MAT2A, S-adenosylmethionine synthase, Equus caballus

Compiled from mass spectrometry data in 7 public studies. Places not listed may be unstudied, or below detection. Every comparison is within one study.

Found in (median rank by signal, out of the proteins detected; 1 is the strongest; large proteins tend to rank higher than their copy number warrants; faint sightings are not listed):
myofibroblasts	rank 890 of 3200 (1 study)
superficial digital flexor tendon	rank 1100 of 4600 (1 study)
deep digital flexor tendon	rank 1100 of 3900 (1 study)
common digital extensor tendon	rank 1100 of 3800 (1 study)
right ventricle	rank 1300 of 4600 (1 study)
left ventricle	rank 1200 of 3600 (2 studies, 1200 to 1300)
right atrium	rank 1300 of 3900 (2 studies, 1300 to 1400)
endometrium	rank 990 of 2000 (1 study)
articular cartilage	rank 1300 of 3000 (1 study)
left atrium	rank 1300 of 3100 (3 studies, 900 to 1400)